Title: Glucose-6-phosphate 1-dehydrogenase (zwf-1), Pseudomonas putida

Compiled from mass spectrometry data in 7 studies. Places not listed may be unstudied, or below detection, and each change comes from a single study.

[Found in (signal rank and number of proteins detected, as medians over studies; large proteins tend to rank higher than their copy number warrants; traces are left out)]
- cultured cells [#100 of 1900 (7 studies, 41 to 1100)]

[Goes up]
- gacA deletion vs parent strain — engineered Pseudomonas putida KT2440 strain 2162 cells — 4.7-fold (n=4)

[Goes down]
- acetate vs glucose as carbon source — Pseudomonas putida KT2440 wild-type strain cultures — 5.5-fold (n=3)
- high sugar mixture vs glucose minimal medium, evolved strain LSM1 — cells of engineered Pseudomonas putida KT2440 strains — 1.6-fold (n=4)